Title: Proteasome activator complex subunit 4 (Psme4) in Mus musculus [Q5SSW2]

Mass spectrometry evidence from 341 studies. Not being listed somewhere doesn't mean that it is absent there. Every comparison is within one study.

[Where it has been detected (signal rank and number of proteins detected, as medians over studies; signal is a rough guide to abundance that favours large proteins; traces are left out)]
lung adenocarcinoma cells	rank 160 of 5500 (1 study)
NSC-34 cells	rank 570 of 6300 (1 study)
MH22a cells	rank 590 of 6300 (1 study)
ML-1 cells	rank 680 of 7000 (1 study)
marginal zone B cells	rank 570 of 4900 (1 study)
splenic marginal zone B cells	rank 570 of 4900 (1 study)
embryo head	rank 760 of 7400 (1 study)
gastruloids	rank 680 of 5000 (1 study)
tibialis anterior muscle	rank 490 of 2000 (1 study)
lens fiber cells	rank 550 of 2300 (1 study)
B16 cells	rank 1000 of 5600 (1 study)
B16-F10 cells	rank 1200 of 7400 (1 study)
cancer-associated fibroblasts	rank 1100 of 5500 (1 study)
lens	rank 890 of 3100 (2 studies, 610 to 1200)
round spermatids	rank 1300 of 6100 (2 studies, 1100 to 1500)
late 2-cell embryo	rank 1200 of 5200 (2 studies, 950 to 1500)
testis	rank 1200 of 5200 (9 studies, middle half 610 to 1300)
CGR8 cells	rank 1300 of 6000 (1 study)
cortical astrocytes	rank 1400 of 6500 (1 study)
somites	rank 1500 of 7500 (1 study)
LLC cells	rank 1300 of 5500 (1 study)
KPK cells	rank 1100 of 3700 (1 study)
cortical GFP-negative cells	rank 1100 of 3900 (2 studies, 950 to 1300)
heart left ventricle	rank 1300 of 5000 (3 studies, 950 to 2700)
anterior presomitic mesoderm	rank 1600 of 7500 (1 study)
late 1-cell embryo	rank 1400 of 5200 (2 studies, 1200 to 1600)
induced regulatory T cells	rank 1200 of 3800 (1 study)
podocytes	rank 1700 of 7400 (1 study)
MII oocytes	rank 1500 of 5200 (2 studies, 1300 to 1600)
neocortex	rank 1500 of 5100 (1 study)
N9 microglia	rank 1700 of 6300 (1 study)
posterior presomitic mesoderm	rank 1800 of 7400 (1 study)
bone marrow pro/pre-B cells	rank 1400 of 4200 (1 study)
colon epithelial cells	rank 1800 of 6800 (3 studies, 890 to 2700)
Th2 cells	rank 1900 of 7200 (2 studies, 1800 to 1900)
neuroblastoma tumor	rank 2000 of 8200 (2 studies, 1500 to 2500)
muscle stem cells	rank 1800 of 6900 (1 study)
cortical neurons (Mus musculus with West Nile virus)	rank 1600 of 4800 (1 study)
spermatocytes	rank 1900 of 7000 (1 study)
hepatocytes	rank 2100 of 7600 (3 studies, 1700 to 4100)
LM3 cells	rank 1800 of 5800 (1 study)
B cells	rank 2000 of 7000 (2 studies, 1200 to 2800)
gastrocnemius muscle	rank 1600 of 4300 (2 studies, 820 to 2400)
embryonic stem cells	rank 1700 of 5000 (25 studies, middle half 1400 to 2200)
neural stem cells	rank 1900 of 6000 (2 studies, 1600 to 2200)
head	rank 1900 of 5800 (1 study)
small intestine	rank 1900 of 6000 (2 studies, 1600 to 2200)
iKras PDAC cells	rank 1800 of 5100 (1 study)
lineage-negative bone marrow cells	rank 1600 of 4000 (1 study)
embryo	rank 1800 of 5400 (2 studies, 1700 to 2000)
soleus muscle	rank 1800 of 5000 (3 studies, 1200 to 2700)
cytotoxic T cells	rank 2000 of 6600 (5 studies, 1600 to 3200)
cortex	rank 2100 of 6700 (1 study)
retinal progenitor cells	rank 1800 of 4700 (1 study)
preosteoclasts	rank 1900 of 5600 (1 study)
skeletal muscle	rank 1600 of 3700 (6 studies, 1100 to 3300)
KP-1 cells	rank 1700 of 3600 (1 study)
quadriceps muscle	rank 1800 of 4200 (2 studies, 1400 to 2200)
large intestine	rank 2400 of 7300 (1 study)
NIH-3T3 cells	rank 2000 of 4900 (7 studies, 540 to 3300)
activated B cells	rank 2600 of 7800 (2 studies, 2300 to 2900)
cortical cultures	rank 1900 of 4200 (1 study)
C2C12 cells	rank 2300 of 6100 (2 studies, 2100 to 2500)
gonadal adipose tissue	rank 2400 of 6400 (1 study)
reticulocytes	rank 1500 of 2500 (1 study)
left ventricle	rank 2100 of 4900 (4 studies, 850 to 3400)
oocytes	rank 1900 of 3800 (2 studies, 1600 to 2200)
pancreatic islets	rank 2600 of 7200 (4 studies, 1900 to 4000)
embryonic fibroblasts	rank 2400 of 6400 (18 studies, middle half 1900 to 3200)
liver	rank 2300 of 5700 (49 studies, middle half 1700 to 2700)
Hepa 1-6 cells	rank 2700 of 7800 (1 study)
lymph node T cells	rank 2600 of 7000 (1 study)
pancreatic cancer cells	rank 2600 of 7100 (1 study)
heart	rank 2200 of 4800 (17 studies, middle half 1700 to 2600)
bone marrow	rank 2700 of 7600 (2 studies, 2300 to 3200)
spermatogonia	rank 2700 of 7300 (1 study)
spinal cord neural stem cells	rank 2300 of 5400 (1 study)
sperm	rank 2100 of 4200 (3 studies, 1700 to 2800)
pluripotent stem cells	rank 2700 of 7000 (1 study)
embryonic cerebral cortex	rank 2600 of 6200 (2 studies, 2500 to 2600)
bone marrow-derived macrophages	rank 2600 of 6300 (5 studies, 1500 to 4100)
tenocytes	rank 2600 of 6200 (1 study)
full-grown oocytes	rank 2200 of 4200 (1 study)
Neuro-2a cells	rank 2800 of 7200 (2 studies, 2000 to 3700)
primary myoblasts	rank 2600 of 6000 (1 study)
kidney	rank 2700 of 6300 (14 studies, middle half 2100 to 3300)
heart infarct border zone	rank 1800 of 2900 (1 study)
right ventricle	rank 2400 of 4900 (3 studies, 890 to 3400)
blood progenitor cells	rank 3100 of 8300 (1 study)
cardiomyocytes	rank 2600 of 5800 (2 studies, 1500 to 3700)
fibroblasts	rank 3100 of 7900 (1 study)
Ba/F3 cells	rank 2600 of 5300 (2 studies, 2400 to 2800)
spleen B cells	rank 2700 of 5900 (2 studies, 2000 to 3500)
pancreas	rank 3000 of 7000 (3 studies, 400 to 3000)
ileum	rank 2800 of 6100 (1 study)
distal colon	rank 2800 of 6000 (1 study)
liver sinusoidal endothelial cells	rank 3000 of 6500 (1 study)
Th17 cells	rank 2900 of 6000 (1 study)
spleen	rank 3300 of 8100 (7 studies, 960 to 4900)
E0771 cells	rank 2900 of 6000 (1 study)
MutuDC cells	rank 3000 of 6400 (1 study)
AML cells	rank 2800 of 5600 (1 study)
RAW264.7 cells	rank 2600 of 4900 (1 study)
gonadal white adipocytes	rank 3300 of 7600 (1 study)
proximal colon	rank 2900 of 5900 (1 study)
T cells	rank 3300 of 7400 (1 study)
glomeruli	rank 3800 of 9700 (1 study)
MIN6 cells	rank 2900 of 5600 (2 studies, 1800 to 4000)
γδT17 cells	rank 3000 of 6100 (1 study)
spinal cord stem cell cultures	rank 2700 of 4900 (1 study)
hippocampal neurons	rank 3300 of 7300 (2 studies, 2400 to 4200)
paw skin	rank 3200 of 6900 (2 studies, 3200 to 3300)
alveolar macrophages	rank 2500 of 4000 (1 study)
cortical cultures (Mus musculus with Human alphaherpesvirus 1)	rank 2500 of 4100 (1 study)
bone marrow neutrophils	rank 2600 of 4200 (1 study)
muscle	rank 2300 of 3500 (1 study)
thoracic aorta	rank 3600 of 7900 (1 study)
lung neutrophils	rank 2600 of 4200 (1 study)
retina	rank 3300 of 6500 (2 studies, 2700 to 3800)
NCU10K cells	rank 2400 of 3600 (1 study)
CD4+ T cells	rank 3400 of 7100 (4 studies, 3100 to 4400)
CD8+ T cells	rank 3400 of 6900 (8 studies, middle half 2400 to 3800)
mini-oocytes	rank 3200 of 6000 (1 study)
lung	rank 3400 of 6800 (8 studies, middle half 2900 to 4000)
dorsal root ganglion	rank 3700 of 7900 (3 studies, 2600 to 4300)
activated splenocytes	rank 3000 of 5000 (1 study)
activated CD4+ T cells	rank 2900 of 4600 (2 studies, 2700 to 3000)
kidney tubules	rank 3300 of 6100 (2 studies, 3200 to 3300)
sciatic nerve	rank 3600 of 7100 (2 studies)
BV-2 cells	rank 3400 of 6200 (3 studies, 2400 to 4700)
bEnd.3 cells	rank 3100 of 5300 (2 studies, 3100 to 3200)
mIMCD-3 cells	rank 2900 of 4700 (1 study)
intestine	rank 2900 of 4500 (3 studies, 1700 to 5400)
blood myeloid cells	rank 3400 of 6000 (1 study)
primary neurons	rank 4200 of 9200 (1 study)
subcutaneous white adipose tissue	rank 3700 of 7100 (2 studies, 2800 to 4600)
lung tumor	rank 2900 of 4400 (1 study)
intestinal organoids	rank 3200 of 5300 (2 studies, 2500 to 4000)
thymus	rank 4000 of 7900 (2 studies, 3500 to 4400)
subcutaneous adipose tissue	rank 4200 of 8700 (1 study)
cultured microglia	rank 3700 of 7000 (1 study)
colon	rank 4200 of 8800 (3 studies, 3300 to 4800)
spinal cord macrophages	rank 4100 of 8400 (1 study)
brain	rank 4100 of 7800 (7 studies, 2500 to 6300)
Paneth cells	rank 3100 of 4600 (1 study)
microglia	rank 3800 of 6700 (2 studies, 2600 to 5000)
IMG microglial cells	rank 4100 of 7700 (2 studies, 3800 to 4400)
stomach	rank 4100 of 7700 (3 studies, 2800 to 4300)
spinal cord	rank 3900 of 6900 (1 study)
jejunum	rank 4100 of 7600 (2 studies, 3200 to 5000)
visceral adipose tissue	rank 4400 of 8700 (1 study)
bone marrow inflammatory monocytes	rank 3900 of 6700 (1 study)
cortical neurons	rank 3700 of 6000 (5 studies, 2000 to 4000)
epididymal white adipose tissue	rank 3900 of 6700 (2 studies, 3900 to 4000)
diaphragm	rank 3700 of 6100 (1 study)
Hoxb8-derived macrophages	rank 3500 of 5100 (2 studies, 3000 to 4000)
brown adipose tissue	rank 3800 of 6000 (4 studies, 2900 to 4400)
striatum	rank 4700 of 8800 (1 study)
cerebral cortex	rank 4500 of 7700 (2 studies, 4400 to 4500)
hippocampus	rank 4500 of 7500 (4 studies, 2300 to 5000)
hematopoietic progenitor cells	rank 4300 of 6600 (1 study)
hepatoma cells	rank 5000 of 8600 (1 study)
ovary	rank 4900 of 7900 (1 study)
intestinal epithelial cells	rank 5000 of 7300 (1 study)
thalamus	rank 5800 of 8800 (1 study)

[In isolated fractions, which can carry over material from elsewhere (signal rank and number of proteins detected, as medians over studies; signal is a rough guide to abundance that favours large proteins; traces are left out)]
brain endothelial cells, extracellular vesicles	rank 550 of 4900 (1 study)
embryonic stem cells, nucleus	rank 640 of 4200 (1 study)
gastrocnemius muscle, soluble fraction	rank 690 of 4300 (1 study)
macrophages, ribosomes	rank 420 of 1400 (1 study)
neocortex, 80S ribosomes	rank 600 of 2200 (1 study)
stem cells, chromatin	rank 880 of 4600 (1 study)
T-cell blasts, exosomes	rank 940 of 3500 (1 study)
embryonic stem cells, cytosol	rank 950 of 3300 (1 study)
primary myoblasts, cytoplasm	rank 1100 of 3800 (1 study)
liver, cytoplasm	rank 1500 of 6600 (1 study)
heart left ventricle, soluble fraction	rank 1500 of 5500 (1 study)
bone marrow, cytoplasm	rank 1900 of 8000 (1 study)
C2C12 cells, nucleus	rank 1700 of 5800 (1 study)

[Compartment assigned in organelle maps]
proteasome	E14TG2a cells
cytoplasm	liver

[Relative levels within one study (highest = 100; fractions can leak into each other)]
liver 100, kidney 80, brain 40
cultured microglia 100, BV-2 cells 68, microglia 29
kidney 100, liver 96, brain 44
skeletal muscle 100, heart 84, kidney 52, liver 50, down to brain 25
paw skin 100, dorsal root ganglion 64, dorsal spinal cord 63, sciatic nerve 39
fractions of neural stem cells: cytosol 100, whole 47, nucleus 7

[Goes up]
LPS + IL-4 stimulation vs naive [primary B cells from mouse lymph nodes, activated in culture]: 5.8-fold (n=3)
LPS and IL-4 (24 h) vs naive [CD19+ B cells sorted from lymph nodes of adult C57BL/6 mice]: 1.9-fold (n=3)
anti-CD40 (40 h) vs naive [B cells purified from lymph nodes of adult C57BL/6 mice]: 4.4-fold (n=3)
anti-IgM (40 h) vs naive [B cells purified from lymph nodes of adult C57BL/6 mice]: 2.1-fold (n=3)
anti-IgM + anti-CD40 (40 h) vs naive [B cells purified from lymph nodes of adult C57BL/6 mice]: 2.1-fold (n=3)
anti-IgM + anti-CD40 + IL-4 (40 h) vs naive [B cells purified from lymph nodes of adult C57BL/6 mice]: 2-fold (n=3)
anti-IgM + IL-4 (40 h) vs naive [B cells purified from lymph nodes of adult C57BL/6 mice]: 1.6-fold (n=3)
CD3/CD28 stimulation for 48 h vs not stimulated, Foxk1 knockout [CD8+ T cells from wild-type mice]: 1.6-fold (n=4)
wild-type C. rodentium-attached cells (6 dpi) vs uninfected [EpCAM+ colonic epithelial cells sorted from distal colon of C57BL/6 mice]: 1.4-fold (n=3)
medium from Atg7 knockout adipocytes vs medium from wild type adipocytes, both on high-fat diet [medium conditioned for 24 h by gonadal white adipose tissue adipocytes from high-fat-diet-fed mice]: 2.3-fold (n=4)
heterozygous Chchd10 mutant knock-in vs wild type [heart tissue of mice]: 1.3-fold (n=4)
transfected Kdo2-lipid A (1 ng/mL, 24 h) vs untreated [immortalized bone-marrow-derived macrophages from mice]: 2.4-fold (n=3)
postnatal day 1 vs embryonic day 15.5, wild type [whole lenses of postnatal day 1 C57BL/6J mice vs whole lenses of embryonic day 15.5 C57BL/6J mice]: 1.6-fold (n=3)
high-fat diet vs control diet [subcutaneous white adipose tissue of adult male C57BL/6 mice]: 1.9-fold (n=6)
high-fat diet in low responders vs control diet [subcutaneous white adipose tissue of adult male C57BL/6 mice]: 1.9-fold (n=5)
cold (5 °C) vs thermoneutral (30 °C), 3 weeks [subcutaneous white adipose tissue of male C57BL/6J mice]: 1.6-fold (n=5)

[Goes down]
leukemia with homozygous mutant IL7R vs control pro/pre-B cells [sorted CD45-intermediate B220-intermediate IgM-negative pro- and pre-B cell precursors from bone marrow of mice]: 1.6-fold (n=3)
4 weeks vs 1 week of age [brain of C57BL/6J mice]: 2.7-fold (n=9)
sorafenib vs DMSO [C2C12 mouse myotubes]: 1.8-fold (n=3)
CYLD-deficient vs wild-type, day 4 of reprogramming [mouse embryonic fibroblasts and early iPSC colonies during reprogramming with Yamanaka factors]: 1.7-fold (n=3)
96 h vs 0 h [mouse embryonic stem cell-derived gastruloids]: 1.8-fold (n=3)
120 h vs 0 h [mouse embryonic stem cell-derived gastruloids]: 1.7-fold (n=3)
4F mini-oocytes (day 21) vs in vivo fully grown oocytes [oocyte-like cells (mini-oocytes) induced in culture from mouse embryonic stem cells vs fully grown oocytes collected from ovaries of mice]: 1.8-fold (n=3)
8F mini-oocytes (day 21) vs in vivo fully grown oocytes [oocyte-like cells (mini-oocytes) induced in culture from mouse embryonic stem cells vs fully grown oocytes collected from ovaries of mice]: 1.7-fold (n=3)
RNF185 shRNA knockdown vs empty pLKO vector control [mouse prostate cancer MPC3 cells]: quantified only in pLKO control (n=3)
cycloheximide vs control [mouse NIH/3T3 fibroblasts]: 2.4-fold (n=4)
fluvastatin pre-treatment vs none, both LPS + IL-4 in cholesterol-free medium [splenic B cells from adult C57BL/6J mice]: 1.6-fold (n=4)
human aromatase overexpression (AROM+) vs wild type [testis of 11-month-old male mice]: 1.9-fold (n=3)
NHWD870 (4 mg/kg, 3 weeks) vs untreated [testis of six-week-old male C57 mice]: 1.4-fold (n=3)

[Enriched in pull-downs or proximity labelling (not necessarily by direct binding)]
poly-dG pull-down vs poly-dA pull-down [biotin-poly-dG (15-mer) pull-downs from brain lysate of 16-week-old C57BL/6J mice vs biotin-poly-dA (15-mer) pull-downs from brain lysate of 16-week-old C57BL/6J mice]: quantified only in poly-dG (n=2)
10 µM sterculic acid vs vehicle, both after 100 ng/mL LPS for 24 h [streptavidin pull-downs of biotin-tetrazine clicked proteins from mouse DC2.4 dendritic cells]: 2.2-fold (n=3)

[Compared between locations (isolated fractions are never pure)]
GFP-positive interneurons vs GFP-negative cells, both from sham mice [Mus musculus]: 3.8-fold lower (n=6)
nuclear extract vs cytosolic fraction [fractions of E14 mouse embryonic stem cells]: 15-fold lower (n=2)
BFP-positive vs reporter-negative cells [FACS-sorted cells from mouse embryonic stem cell-derived gastruloids]: 1.5-fold higher (n=3)
kidney vs brain [Mus musculus]: 2-fold higher (n=2)
kidney vs brain [Mus musculus]: 2.3-fold higher (n=2)
liver vs brain [Mus musculus]: 2.5-fold higher (n=2)
liver vs brain [Mus musculus]: 2.2-fold higher (n=2)
nucleus vs whole cell input [mouse neural stem cells]: 6.5-fold lower (n=4)
nucleus vs cytosol [mouse neural stem cells]: 14-fold lower (n=4)
exosomes vs parental cell lysate [Mus musculus T-cell blasts]: 23-fold higher (n=3)
exosomes vs parental cell lysate [Mus musculus T-cell blasts]: 77-fold higher (n=3)

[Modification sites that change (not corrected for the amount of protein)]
S1121 phosphorylation (Q5SSW2): JAK2 V617F vs wild-type JAK2, both untreated [mouse Ba/F3 pro-B cells expressing JAK2]: quantified only in V617F untreated (n=4)
S1121 phosphorylation (Q5SSW2): HBSS starvation (1 h) vs fed DMEM, in ULK1-re-expressing cells [ULK1/ULK2 double knockout mouse embryonic fibroblasts]: 1.8-fold higher (n=5)
S1746 phosphorylation (Q5SSW2): 4OHT induction of cRAF-ErT2 (2 h) vs non-induced, both with DMSO [Erk1-knockout, Erk2-null mouse embryonic stem cells expressing analogue-sensitive Erk2 Q103A and inducible cRAF-ErT2]: 4-fold higher (n=3)